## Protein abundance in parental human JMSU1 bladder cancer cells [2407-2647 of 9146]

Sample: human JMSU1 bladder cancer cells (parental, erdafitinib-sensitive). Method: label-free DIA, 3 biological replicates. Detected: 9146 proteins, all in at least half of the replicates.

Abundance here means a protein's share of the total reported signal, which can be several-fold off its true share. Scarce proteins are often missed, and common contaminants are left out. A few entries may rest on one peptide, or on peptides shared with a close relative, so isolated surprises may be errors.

| Gene name | Amount (%) |
| --- | --- |
| DENND4B | 0.011 |
| NFIC | 0.011 |
| BAG5 | 0.011 |
| PIGG | 0.011 |
| BYSL | 0.011 |
| FKBP8 | 0.011 |
| TSR1 | 0.011 |
| DLG1 | 0.011 |
| ACSL4 | 0.011 |
| JPT2 | 0.011 |
| CDH12 | 0.011 |
| NUP107 | 0.011 |
| DAGLB | 0.011 |
| APOBEC3B | 0.011 |
| PDHX | 0.011 |
| IGF2BP3 | 0.011 |
| PSMD12 | 0.011 |
| BCAM | 0.011 |
| ARL8B | 0.011 |
| PSAP | 0.011 |
| FASTKD3 | 0.011 |
| PNISR | 0.011 |
| MCU | 0.011 |
| NOL7 | 0.011 |
| ASAP2 | 0.011 |
| HTRA2 | 0.011 |
| HMGXB4 | 0.011 |
| PCM1 | 0.011 |
| MED25 | 0.011 |
| SVIL | 0.011 |
| SMG6 | 0.011 |
| SLCO4A1 | 0.011 |
| GAR1 | 0.011 |
| TBC1D5 | 0.011 |
| DNAJC5 | 0.011 |
| NT5E | 0.011 |
| HDAC4 | 0.011 |
| GTF3C4 | 0.011 |
| RPL26 | 0.011 |
| CTSZ | 0.011 |
| TRAF3IP1 | 0.011 |
| ITPA | 0.011 |
| CBFA2T2 | 0.011 |
| SGTA | 0.011 |
| AIP | 0.011 |
| RNGTT | 0.011 |
| EIF4E | 0.011 |
| SUGT1 | 0.011 |
| DOP1B | 0.011 |
| GAPVD1 | 0.011 |
| TRIM41 | 0.011 |
| NRBF2 | 0.011 |
| CSDE1 | 0.011 |
| PARS2 | 0.011 |
| CAB39 | 0.011 |
| OGFR | 0.011 |
| METTL16 | 0.011 |
| POLA2 | 0.011 |
| TBL1X | 0.011 |
| FNBP1 | 0.011 |
| ABCA2 | 0.011 |
| SLC27A4 | 0.011 |
| MIB1 | 0.011 |
| FUNDC2 | 0.011 |
| NAA50 | 0.011 |
| SLC27A6 | 0.011 |
| RPL19 | 0.011 |
| GALK2 | 0.011 |
| GNS | 0.011 |
| ATP1A3 | 0.011 |
| MELTF | 0.011 |
| PRKCA | 0.011 |
| RBM38 | 0.011 |
| ARFGAP3 | 0.011 |
| MIPEP | 0.011 |
| RAB35 | 0.011 |
| TBCD | 0.011 |
| NUSAP1 | 0.011 |
| RTCA | 0.011 |
| FMNL2 | 0.011 |
| CCDC124 | 0.011 |
| TRIP4 | 0.011 |
| DIS3 | 0.011 |
| HYI | 0.011 |
| BAZ2A | 0.011 |
| HAT1 | 0.011 |
| CCDC93 | 0.011 |
| PDHA1 | 0.011 |
| POGZ | 0.011 |
| KAT6A | 0.011 |
| ATAD1 | 0.011 |
| DDX47 | 0.011 |
| RCN2 | 0.011 |
| NOL8 | 0.011 |
| ECT2 | 0.011 |
| WBP11 | 0.011 |
| PGM1 | 0.011 |
| MBD3 | 0.011 |
| SUMF1 | 0.011 |
| ERCC6L | 0.011 |
| PEPD | 0.011 |
| TMEM109 | 0.011 |
| PIM1 | 0.011 |
| ZFYVE19 | 0.011 |
| WDR74 | 0.011 |
| CHEK1 | 0.011 |
| CCNT2 | 0.011 |
| RNMT | 0.011 |
| PLCB1 | 0.011 |
| MICAL1 | 0.011 |
| ATPAF2 | 0.011 |
| PRPF40A | 0.011 |
| AP1G1 | 0.011 |
| HMGA1 | 0.011 |
| GSPT1 | 0.011 |
| SSR4 | 0.011 |
| PEX13 | 0.011 |
| DHX33 | 0.011 |
| LIG1 | 0.011 |
| ARHGEF26 | 0.011 |
| PEF1 | 0.011 |
| USP36 | 0.011 |
| MCRIP1 | 0.011 |
| AGTPBP1 | 0.011 |
| DHFR | 0.011 |
| ACTL6A | 0.011 |
| SNRPC | 0.011 |
| SEC62 | 0.011 |
| BABAM1 | 0.011 |
| HSDL2 | 0.011 |
| EHBP1L1 | 0.011 |
| BRF2 | 0.011 |
| WWTR1 | 0.011 |
| NCK1 | 0.011 |
| UNG | 0.011 |
| PFKFB2 | 0.011 |
| SQSTM1 | 0.011 |
| GTPBP1 | 0.011 |
| CSTF2T | 0.011 |
| NEDD4 | 0.011 |
| MCM4 | 0.011 |
| CCT7 | 0.011 |
| EZH2 | 0.011 |
| CCDC18 | 0.011 |
| RNF2 | 0.011 |
| RNF25 | 0.011 |
| NCK2 | 0.011 |
| ELAC2 | 0.011 |
| CEMIP2 | 0.011 |
| ACAD11 | 0.011 |
| FCHSD2 | 0.011 |
| PRR14L | 0.011 |
| NFKB2 | 0.011 |
| RPL29 | 0.011 |
| PWP1 | 0.011 |
| ZC3H14 | 0.011 |
| FERMT2 | 0.011 |
| ADSS2 | 0.011 |
| FTH1 | 0.011 |
| RRS1 | 0.011 |
| PDP1 | 0.011 |
| STXBP3 | 0.011 |
| XPNPEP1 | 0.011 |
| EIF3H | 0.011 |
| FMR1 | 0.011 |
| PCIF1 | 0.011 |
| SNX30 | 0.011 |
| CMC4 | 0.011 |
| ZNF385A | 0.011 |
| LAS1L | 0.011 |
| LRRC41 | 0.011 |
| NRP2 | 0.011 |
| ORC2 | 0.011 |
| PRKAB1 | 0.011 |
| SLIRP | 0.011 |
| RABGGTA | 0.011 |
| MRPL53 | 0.011 |
| GALNT2 | 0.011 |
| NBAS | 0.011 |
| MNAT1 | 0.011 |
| TBC1D10A | 0.011 |
| ACTR8 | 0.011 |
| PURB | 0.011 |
| NBEAL1 | 0.011 |
| CCDC22 | 0.011 |
| ALDOC | 0.011 |
| CARS2 | 0.011 |
| MEAK7 | 0.011 |
| ILK | 0.011 |
| ASNS | 0.011 |
| TRMT10C | 0.011 |
| INPP5E | 0.011 |
| DOCK1 | 0.011 |
| RIN1 | 0.011 |
| PDS5A | 0.011 |
| PDE12 | 0.011 |
| TBK1 | 0.011 |
| MRPL47 | 0.011 |
| PMM1 | 0.011 |
| MRPL58 | 0.011 |
| AP5M1 | 0.011 |
| C2CD5 | 0.011 |
| DIMT1 | 0.011 |
| ITCH | 0.011 |
| TPM1 | 0.011 |
| GPT2 | 0.011 |
| DAZAP1 | 0.011 |
| AKAP13 | 0.011 |
| TAF1C | 0.011 |
| KLHL12 | 0.011 |
| COQ3 | 0.011 |
| IVD | 0.011 |
| FANCG | 0.011 |
| OSBP | 0.011 |
| JUP | 0.011 |
| COG8 | 0.011 |
| RAD54L2 | 0.011 |
| MLH1 | 0.011 |
| VPS52 | 0.011 |
| SLAIN2 | 0.011 |
| ZC3H15 | 0.011 |
| CEP55 | 0.011 |
| ENOSF1 | 0.011 |
| CUL4A | 0.011 |
| NID1 | 0.011 |
| PTPRG | 0.011 |
| RBM22 | 0.011 |
| SECISBP2L | 0.011 |
| CRTAP | 0.011 |
| DPP8 | 0.011 |
| MRPL39 | 0.011 |
| WIPI2 | 0.011 |
| RAPGEF6 | 0.011 |
| ZNF445 | 0.011 |
| POLD2 | 0.011 |
| BAK1 | 0.011 |
| BICD2 | 0.011 |
| POLR1F | 0.011 |
| NGDN | 0.011 |
| SH3RF1 | 0.011 |
| SRRT | 0.011 |